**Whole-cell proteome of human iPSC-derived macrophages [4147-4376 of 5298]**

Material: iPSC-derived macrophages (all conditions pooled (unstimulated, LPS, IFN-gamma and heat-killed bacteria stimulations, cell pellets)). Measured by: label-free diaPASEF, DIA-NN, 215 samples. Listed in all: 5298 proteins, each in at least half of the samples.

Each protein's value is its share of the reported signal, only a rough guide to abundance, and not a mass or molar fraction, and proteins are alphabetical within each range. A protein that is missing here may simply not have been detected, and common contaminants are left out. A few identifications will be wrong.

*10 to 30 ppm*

| Gene name | Accession | Description |
| --- | --- | --- |
| AACS | Q86V21 | Acetoacetyl-CoA synthetase |
| AAR2 | Q9Y312 | Protein AAR2 homolog |
| ABCC10 | Q5T3U5 | ATP-binding cassette sub-family C member 10 |
| ACSL5 | Q9ULC5 | Long-chain-fatty-acid--CoA ligase 5 |
| ADNP | Q9H2P0 | Activity-dependent neuroprotector homeobox protein |
| AFG2A | Q8NB90 | ATPase family gene 2 protein homolog A |
| AKT2 | P31751 | RAC-beta serine/threonine-protein kinase |
| ANAPC1 | Q9H1A4 | Anaphase-promoting complex subunit 1 |
| ANAPC5 | Q9UJX4 | Anaphase-promoting complex subunit 5 |
| ANKRD13D | Q6ZTN6 | Ankyrin repeat domain-containing protein 13D |
| AQR | O60306 | RNA helicase aquarius |
| ARHGAP10 | A1A4S6 | Rho GTPase-activating protein 10 |
| ARHGAP22 | Q7Z5H3 | Rho GTPase-activating protein 22 |
| ARL5A | Q9Y689 | ADP-ribosylation factor-like protein 5A |
| ASDURF | L0R819 | ASNSD1 upstream open reading frame protein |
| ATXN10 | Q9UBB4 | Ataxin-10 |
| ATXN3 | P54252 | Ataxin-3 |
| B3GLCT | Q6Y288 | Beta-1,3-glucosyltransferase |
| BLOC1S2 | Q6QNY1 | Biogenesis of lysosome-related organelles complex 1 subunit 2 |
| BPGM | P07738 | Bisphosphoglycerate mutase |
| BTAF1 | O14981 | TATA-binding protein-associated factor 172 |
| BTD | P43251 | Biotinidase |
| C19orf53 | Q9UNZ5 | Leydig cell tumor 10 kDa protein homolog |
| C1GALT1 | Q9NS00 | Glycoprotein-N-acetylgalactosamine 3-beta-galactosyltransferase 1 |
| CARD6 | Q9BX69 | Caspase recruitment domain-containing protein 6 |
| CCM2 | Q9BSQ5 | Cerebral cavernous malformations 2 protein |
| CCNYL1 | Q8N7R7 | Cyclin-Y-like protein 1 |
| CD46 | P15529 | Membrane cofactor protein |
| CD83 | Q01151 | CD83 antigen |
| CD86 | P42081 | T-lymphocyte activation antigen CD86 |
| CDK18 | Q07002 | Cyclin-dependent kinase 18 |
| CDK9 | P50750 | Cyclin-dependent kinase 9 |
| CDKAL1 | Q5VV42 | Threonylcarbamoyladenosine tRNA methylthiotransferase |
| CEP43 | O95684 | Centrosomal protein 43 |
| CHD1L | Q86WJ1 | Chromodomain-helicase-DNA-binding protein 1-like |
| CLASP1 | Q7Z460 | CLIP-associating protein 1 |
| CNOT7 | Q9UIV1 | CCR4-NOT transcription complex subunit 7 |
| CNPY4 | Q8N129 | Protein canopy homolog 4 |
| COA7 | Q96BR5 | Cytochrome c oxidase assembly factor 7 |
| COG3 | Q96JB2 | Conserved oligomeric Golgi complex subunit 3 |
| COG5 | Q9UP83 | Conserved oligomeric Golgi complex subunit 5 |
| COMMD8 | Q9NX08 | COMM domain-containing protein 8 |
| CUTC | Q9NTM9 | Copper homeostasis protein cutC homolog |
| CYB5R4 | Q7L1T6 | Cytochrome b5 reductase 4 |
| CYBC1 | Q9BQA9 | Cytochrome b-245 chaperone 1 |
| DAP | P51397 | Death-associated protein 1 |
| DAPP1 | Q9UN19 | Dual adapter for phosphotyrosine and 3-phosphotyrosine and 3-phosphoinositide |
| DCAKD | Q8WVC6 | Dephospho-CoA kinase domain-containing protein |
| DDX41 | Q9UJV9 | Probable ATP-dependent RNA helicase DDX41 |
| DENND11 | A4D1U4 | DENN domain-containing protein 11 |
| DHODH | Q02127 | Dihydroorotate dehydrogenase (quinone), mitochondrial |
| DHRSX | Q8N5I4 | Polyprenol dehydrogenase |
| DHX38 | Q92620 | Pre-mRNA-splicing factor ATP-dependent RNA helicase PRP16 |
| DNAAF10 | Q96MX6 | Dynein axonemal assembly factor 10 |
| DNAJC1 | Q96KC8 | DnaJ homolog subfamily C member 1 |
| DNAJC19 | Q96DA6 | Mitochondrial import inner membrane translocase subunit TIM14 |
| DNMBP | Q6XZF7 | Dynamin-binding protein |
| DOP1B | Q9Y3R5 | Protein DOP1B |
| DPP8 | Q6V1X1 | Dipeptidyl peptidase 8 |
| DPYSL4 | O14531 | Dihydropyrimidinase-related protein 4 |
| DYNLT3 | P51808 | Dynein light chain Tctex-type 3 |
| ECSIT | Q9BQ95 | Evolutionarily conserved signaling intermediate in Toll pathway, mitochondrial |
| EIF2AK4 | Q9P2K8 | eIF-2-alpha kinase GCN2 |
| ELAVL4 | P26378 | ELAV-like protein 4 |
| ELOC | Q15369 | Elongin-C |
| ELP2 | Q6IA86 | Elongator complex protein 2 |
| EPB41 | P11171 | Protein 4.1 |
| EPSTI1 | Q96J88 | Epithelial-stromal interaction protein 1 |
| ERCC2 | P18074 | General transcription and DNA repair factor IIH helicase subunit XPD |
| ERG28 | Q9UKR5 | Ergosterol biosynthetic protein 28 homolog |
| EVI5 | O60447 | Ecotropic viral integration site 5 protein homolog |
| EXOSC4 | Q9NPD3 | Exosome complex component RRP41 |
| F8A1 | P23610 | 40-kDa huntingtin-associated protein |
| FADD | Q13158 | FAS-associated death domain protein |
| FBXO22 | Q8NEZ5 | F-box only protein 22 |
| FGL2 | Q14314 | Fibroleukin |
| FHL3 | Q13643 | Four and a half LIM domains protein 3 |
| FKBP10 | Q96AY3 | Peptidyl-prolyl cis-trans isomerase FKBP10 |
| FOCAD | Q5VW36 | Focadhesin |
| GASK1B | Q6UWH4 | Golgi-associated kinase 1B |
| GCHFR | P30047 | GTP cyclohydrolase 1 feedback regulatory protein |
| GLMN | Q92990 | Glomulin |
| GNA15 | P30679 | Guanine nucleotide-binding protein subunit alpha-15 |
| GNPAT | O15228 | Dihydroxyacetone phosphate acyltransferase |
| GOLGA4 | Q13439 | Golgin subfamily A member 4 |
| GPAT4 | Q86UL3 | Glycerol-3-phosphate acyltransferase 4 |
| GPR107 | Q5VW38 | Protein GPR107 |
| GSTT1 | P30711 | Glutathione S-transferase theta-1 |
| H1-1 | Q02539 | Histone H1.1 |
| HAVCR2 | Q8TDQ0 | Hepatitis A virus cellular receptor 2 |
| HEATR5B | Q9P2D3 | HEAT repeat-containing protein 5B |
| HECW2 | Q9P2P5 | E3 ubiquitin-protein ligase HECW2 |
| HELZ | P42694 | Probable helicase with zinc finger domain |
| HIKESHI | Q53FT3 | Protein Hikeshi |
| HSPBP1 | Q9NZL4 | Hsp70-binding protein 1 |
| ICMT | O60725 | Protein-S-isoprenylcysteine O-methyltransferase |
| ILKAP | Q9H0C8 | Integrin-linked kinase-associated serine/threonine phosphatase 2C |
| INTS13 | Q9NVM9 | Integrator complex subunit 13 |
| INTS9 | Q9NV88 | Integrator complex subunit 9 |
| JUN | P05412 | Transcription factor Jun |
| JUP | P14923 | Junction plakoglobin |
| KDM1A | O60341 | Lysine-specific histone demethylase 1A |
| KIAA0319L | Q8IZA0 | Dyslexia-associated protein KIAA0319-like protein |
| KLHL13 | Q9P2N7 | Kelch-like protein 13 |
| LILRA5 | A6NI73 | Leukocyte immunoglobulin-like receptor subfamily A member 5 |
| LRBA | P50851 | Lipopolysaccharide-responsive and beige-like anchor protein |
| LTV1 | Q96GA3 | Protein LTV1 homolog |
| LYRM4 | Q9HD34 | LYR motif-containing protein 4 |
| MAFG | O15525 | Transcription factor MafG |
| MAIP1 | Q8WWC4 | m-AAA protease-interacting protein 1, mitochondrial |
| MAN1A2 | O60476 | Mannosyl-oligosaccharide 1,2-alpha-mannosidase IB |
| MAP7 | Q14244 | Ensconsin |
| MARK2 | Q7KZI7 | Serine/threonine-protein kinase MARK2 |
| MCAT | Q8IVS2 | Malonyl-CoA-acyl carrier protein transacylase, mitochondrial |
| MCL1 | Q07820 | Induced myeloid leukemia cell differentiation protein Mcl-1 |
| MCM3AP | O60318 | Germinal-center associated nuclear protein |
| MCM4 | P33991 | DNA replication licensing factor MCM4 |
| MCRIP1 | C9JLW8 | Mapk-regulated corepressor-interacting protein 1 |
| MCU | Q8NE86 | Calcium uniporter protein, mitochondrial |
| MED17 | Q9NVC6 | Mediator of RNA polymerase II transcription subunit 17 |
| Mgu | P10746 | Uroporphyrinogen-III synthase |
| MRPS18A | Q9NVS2 | Large ribosomal subunit protein mL66 |
| MT-ND4 | P03905 | NADH-ubiquinone oxidoreductase chain 4 |
| MTFR1L | Q9H019 | Mitochondrial fission regulator 1-like |
| MTHFR | P42898 | Methylenetetrahydrofolate reductase (NADPH) |
| MTMR1 | Q13613 | Phosphatidylinositol-3-phosphate phosphatase MTMR1 |
| MTMR12 | Q9C0I1 | Myotubularin-related protein 12 |
| MYO1D | O94832 | Unconventional myosin-Id |
| N4BP1 | O75113 | NEDD4-binding protein 1 |
| NAA16 | Q6N069 | N-alpha-acetyltransferase 16, NatA auxiliary subunit |
| NABP1 | Q96AH0 | SOSS complex subunit B2 |
| NAPB | Q9H115 | Beta-soluble NSF attachment protein |
| NCDN | Q9UBB6 | Neurochondrin |
| NCK2 | O43639 | Cytoplasmic protein NCK2 |
| NCKIPSD | Q9NZQ3 | NCK-interacting protein with SH3 domain |
| NCOA7 | Q8NI08 | Nuclear receptor coactivator 7 |
| NCOR1 | O75376 | Nuclear receptor corepressor 1 |
| NELFB | Q8WX92 | Negative elongation factor B |
| NF1 | P21359 | Neurofibromin |
| NF2 | P35240 | Merlin |
| NFATC2IP | Q8NCF5 | NFATC2-interacting protein |
| NFXL1 | Q6ZNB6 | NF-X1-type zinc finger protein NFXL1 |
| NMES1 | Q9C002 | Normal mucosa of esophagus-specific gene 1 protein |
| NMRAL1 | Q9HBL8 | NmrA-like family domain-containing protein 1 |
| NOTCH1 | P46531 | Neurogenic locus notch homolog protein 1 |
| NSMAF | Q92636 | Protein FAN |
| NT5E | P21589 | 5'-nucleotidase |
| NUDT2 | P50583 | Bis(5'-nucleosyl)-tetraphosphatase [asymmetrical] |
| OARD1 | Q9Y530 | ADP-ribose glycohydrolase OARD1 |
| OPTN | Q96CV9 | Optineurin |
| P4HA2 | O15460 | Prolyl 4-hydroxylase subunit alpha-2 |
| PACS2 | Q86VP3 | Phosphofurin acidic cluster sorting protein 2 |
| PIGG | Q5H8A4 | GPI ethanolamine phosphate transferase 2, catalytic subunit |
| PIH1D1 | Q9NWS0 | PIH1 domain-containing protein 1 |
| PLCG1 | P19174 | 1-phosphatidylinositol 4,5-bisphosphate phosphodiesterase gamma-1 |
| PLCL2 | Q9UPR0 | Inactive phospholipase C-like protein 2 |
| PLOD2 | O00469 | Procollagen-lysine,2-oxoglutarate 5-dioxygenase 2 |
| PLS3 | P13797 | Plastin-3 |
| POLD3 | Q15054 | DNA polymerase delta subunit 3 |
| POLR2G | P62487 | DNA-directed RNA polymerase II subunit RPB7 |
| POLR3D | P05423 | DNA-directed RNA polymerase III subunit RPC4 |
| PRIM1 | P49642 | DNA primase small subunit |
| PRKD2 | Q9BZL6 | Serine/threonine-protein kinase D2 |
| PTPRA | P18433 | Receptor-type tyrosine-protein phosphatase alpha |
| PXK | Q7Z7A4 | PX domain-containing protein kinase-like protein |
| RAB2B | Q8WUD1 | Ras-related protein Rab-2B |
| RANBP10 | Q6VN20 | Ran-binding protein 10 |
| RASSF4 | Q9H2L5 | Ras association domain-containing protein 4 |
| RBCK1 | Q9BYM8 | RanBP-type and C3HC4-type zinc finger-containing protein 1 |
| RBM12B | Q8IXT5 | RNA-binding protein 12B |
| RBM5 | P52756 | RNA-binding protein 5 |
| RBPJ | Q06330 | Recombining binding protein suppressor of hairless |
| RBX1 | P62877 | E3 ubiquitin-protein ligase RBX1 |
| RCC1L | Q96I51 | RCC1-like G exchanging factor-like protein |
| RELB | Q01201 | Transcription factor RelB |
| RILPL2 | Q969X0 | RILP-like protein 2 |
| RNF123 | Q5XPI4 | E3 ubiquitin-protein ligase RNF123 |
| RNF40 | O75150 | E3 ubiquitin-protein ligase BRE1B |
| RPS6KB1 | P23443 | Ribosomal protein S6 kinase beta-1 |
| RRP8 | O43159 | Ribosomal RNA-processing protein 8 |
| RRP9 | O43818 | U3 small nucleolar RNA-interacting protein 2 |
| RXRA | P19793 | Retinoic acid receptor RXR-alpha |
| SARAF | Q96BY9 | Store-operated calcium entry-associated regulatory factor |
| SEPHS2 | Q99611 | Selenide, water dikinase 2 |
| SFSWAP | Q12872 | Splicing factor, suppressor of white-apricot homolog |
| SGF29 | Q96ES7 | SAGA-associated factor 29 |
| SHC1 | P29353 | SHC-transforming protein 1 |
| SIRT5 | Q9NXA8 | NAD-dependent protein deacylase sirtuin-5, mitochondrial |
| SIRT6 | Q8N6T7 | NAD-dependent protein deacylase sirtuin-6 |
| SLC1A4 | P43007 | Neutral amino acid transporter A |
| SLC2A8 | Q9NY64 | Solute carrier family 2, facilitated glucose transporter member 8 |
| SLC9A6 | Q92581 | Sodium/hydrogen exchanger 6 |
| SNIP1 | Q8TAD8 | Smad nuclear-interacting protein 1 |
| SNX24 | Q9Y343 | Sorting nexin-24 |
| SORBS3 | O60504 | Vinexin |
| SPECC1L | Q69YQ0 | Cytospin-A |
| SPTBN1 | Q01082 | Spectrin beta chain, non-erythrocytic 1 |
| SRA1 | Q9HD15 | Steroid receptor RNA activator 1 |
| STEEP1 | Q9H5V9 | STING ER exit protein |
| STX18 | Q9P2W9 | Syntaxin-18 |
| TACC3 | Q9Y6A5 | Transforming acidic coiled-coil-containing protein 3 |
| TAOK2 | Q9UL54 | Serine/threonine-protein kinase TAO2 |
| TASOR | Q9UK61 | Protein TASOR |
| TBC1D9 | Q6ZT07 | TBC1 domain family member 9 |
| TEC | P42680 | Tyrosine-protein kinase Tec |
| TIAM1 | Q13009 | Rho guanine nucleotide exchange factor TIAM1 |
| TIMMDC1 | Q9NPL8 | Complex I assembly factor TIMMDC1, mitochondrial |
| TMEM120A | Q9BXJ8 | Transmembrane protein 120A |
| TNFAIP8L3 | Q5GJ75 | Tumor necrosis factor alpha-induced protein 8-like protein 3 |
| TPRG1L | Q5T0D9 | Tumor protein p63-regulated gene 1-like protein |
| TRIM5 | Q9C035 | Tripartite motif-containing protein 5 |
| TRMT1L | Q7Z2T5 | tRNA (guanine(27)-N(2))-dimethyltransferase |
| TRPM2 | O94759 | Transient receptor potential cation channel subfamily M member 2 |
| TTC7A | Q9ULT0 | Tetratricopeptide repeat protein 7A |
| TUBGCP6 | Q96RT7 | Gamma-tubulin complex component 6 |
| TYROBP | O43914 | TYRO protein tyrosine kinase-binding protein |
| UBE2G2 | P60604 | Ubiquitin-conjugating enzyme E2 G2 |
| UNC13D | Q70J99 | Protein unc-13 homolog D |
| UPF3B | Q9BZI7 | Regulator of nonsense transcripts 3B |
| UQCRH | P07919 | Cytochrome b-c1 complex subunit 6, mitochondrial |
| USP40 | Q9NVE5 | Ubiquitin carboxyl-terminal hydrolase 40 |
| UTP14A | Q9BVJ6 | U3 small nucleolar RNA-associated protein 14 homolog A |
| UTP4 | Q969X6 | U3 small nucleolar RNA-associated protein 4 homolog |
| VHL | P40337 | von Hippel-Lindau disease tumor suppressor |
| WDFY2 | Q96P53 | WD repeat and FYVE domain-containing protein 2 |
| WDR59 | Q6PJI9 | GATOR2 complex protein WDR59 |
| YIPF6 | Q96EC8 | Protein YIPF6 |
| ZC3H7A | Q8IWR0 | Zinc finger CCCH domain-containing protein 7A |
| ZDHHC5 | Q9C0B5 | Palmitoyltransferase ZDHHC5 |
| ZNF638 | Q14966 | Zinc finger protein 638 |